Slc6a2 (Sodium-dependent noradrenaline transporter), Mus musculus

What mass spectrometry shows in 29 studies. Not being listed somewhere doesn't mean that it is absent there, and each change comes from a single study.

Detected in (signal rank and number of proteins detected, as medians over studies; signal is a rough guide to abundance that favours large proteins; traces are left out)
- adipose tissue; no. 1900 of 6500 (1 study)
- cortex; no. 2000 of 6700 (1 study)
- superior mesenteric artery; no. 1500 of 2400 (1 study)
- lung; no. 2900 of 7900 (5 studies, 1800 to 4500)
- brown adipose tissue; no. 2600 of 6000 (5 studies, 2100 to 5000)
- hippocampus; no. 2900 of 6800 (5 studies, 960 to 5700)
- sciatic nerve; no. 3100 of 7000 (3 studies, 3000 to 3600)
- subcutaneous white adipose tissue; no. 3300 of 7100 (2 studies, 2600 to 4000)
- heart; no. 3500 of 6000 (1 study)
- thoracic aorta; no. 4600 of 7900 (1 study)
- brain; no. 4600 of 7900 (2 studies, 4500 to 4700)
- subcutaneous adipose tissue; no. 5700 of 8700 (1 study)
- thalamus; no. 6100 of 8800 (1 study)

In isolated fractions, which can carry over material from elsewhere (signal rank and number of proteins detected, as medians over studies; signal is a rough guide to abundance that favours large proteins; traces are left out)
- striatum, synaptosomes; no. 1100 of 7800 (1 study)

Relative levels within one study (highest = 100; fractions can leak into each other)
- sciatic nerve 100, dorsal spinal cord 52, dorsal root ganglion 14

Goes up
- beta-cell Vps41 knockout vs floxed control, in pancreatic islets of female mice: 2.3× (n=3)

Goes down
- bleomycin-induced fibrosis at day 28 vs healthy day 0, in lung tissue of mice: 1.6× (n=4)
- bleomycin vs saline, in Vcan heterozygous mice, in lung tissue of mice: 2.1× (n=3)
- bleomycin (21 days) vs PBS, in wild type, in lung of adult C57BL/6J mice: 1.4× (n=3)
- spared nerve injury vs sham surgery, 14 days after, in sciatic nerve of 4-week-old female mice: 2.3× (n=5)
- spared nerve injury vs sham surgery, 14 days after, in sciatic nerve of 4-week-old male mice: 2.5× (n=6)
- cold (5 °C) vs thermoneutral (30 °C), 3 weeks, in subcutaneous white adipose tissue of male C57BL/6J mice: 1.7× (n=5)

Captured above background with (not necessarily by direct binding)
- TH-Cre;Rosa26-TurboID biotinylated-protein pull-down vs wild-type without TurboID, in streptavidin pull-downs from brainstem of adult mice: quantified only in TurboID mice (n=3)

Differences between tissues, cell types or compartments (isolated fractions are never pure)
- dorsal spinal cord vs dorsal root ganglia, in Mus musculus: 3.4× higher (n=6)